POU domain, class 6, transcription factor 2 (POU6F2) in Homo sapiens

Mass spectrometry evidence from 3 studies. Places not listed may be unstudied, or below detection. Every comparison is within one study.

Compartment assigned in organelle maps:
* nucleus: U2OS cells

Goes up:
* iPSC 201B7 vs parental dermal fibroblasts, in human induced pluripotent stem cells 201B7 vs human dermal fibroblasts HDF1388 in culture: quantified only in iPSC (n=3)

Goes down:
* JPH203 vs untreated, in human MIA PaCa-2 pancreatic cancer cells: 1.7-fold (n=3)